Title: LOC100281811 Actin-7 in Zea mays

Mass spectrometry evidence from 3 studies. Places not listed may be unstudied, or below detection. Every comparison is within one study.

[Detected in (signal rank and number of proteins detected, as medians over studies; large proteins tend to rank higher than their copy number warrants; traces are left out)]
root (Zea mays with Herbaspirillum seropedicae)	#100 of 1000 (1 study)
callus	#350 of 1400 (1 study)
embryo	#400 of 1700 (1 study)
leaf	#550 of 1700 (1 study)

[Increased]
callus induced in culture from mature zygotic embryos of maize Tuxpeño VS-535 vs mature zygotic embryos of maize Tuxpeño VS-535; callus induced from mature embryo (one month) vs mature embryo: 3.2-fold (n=3)

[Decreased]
mature zygotic embryos of maize Tuxpeño VS-535 vs immature zygotic embryos of maize Tuxpeño VS-535; mature embryo vs immature embryo: 1.9-fold (n=3)